**At3g15680 (At3g15680), Arabidopsis thaliana**

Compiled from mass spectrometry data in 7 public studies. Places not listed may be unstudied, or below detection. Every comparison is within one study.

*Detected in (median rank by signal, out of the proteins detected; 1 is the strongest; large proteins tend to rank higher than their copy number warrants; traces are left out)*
  whole plant [#3300 of 8500 (2 studies, 2000 to 4500)]
  seedling [#3100 of 6300 (3 studies, 1300 to 3300)]

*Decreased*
  150 mM NaCl for 2 days vs untreated, in Col-0 [seedlings of Arabidopsis thaliana Col-0]: 2.1-fold (n=3)
  carbon starvation vs control with carbon [Arabidopsis thaliana Col-0 plants]: 2.9-fold (n=4)
  nitrogen starvation vs control with nitrogen [Arabidopsis thaliana Col-0 plants]: 34-fold (n=4)
  carbon starvation vs control with carbon, in atg5 knockout [Arabidopsis thaliana plants]: 6-fold (n=4)
  nitrogen starvation vs control with nitrogen, in atg5 knockout [Arabidopsis thaliana plants]: 41-fold (n=4); this study has 4 more such comparisons

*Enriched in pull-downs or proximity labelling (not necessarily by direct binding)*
  SPL-GFP anti-GFP pull-down vs input [anti-GFP pull-downs from nuclear extracts of induced inflorescences of Arabidopsis thaliana pSPL:SPL-GFP pAP1:AP1-GR ap1 cal plants at 9 days after induction vs nuclear extracts of induced inflorescences of Arabidopsis thaliana pSPL:SPL-GFP pAP1:AP1-GR ap1 cal plants at 9 days after induction]: 11-fold (n=4)
  AP1 pull-down vs YFP alone [GFP-trap pull-downs from nuclei of Arabidopsis thaliana shoot tissue]: 2.6-fold (n=3)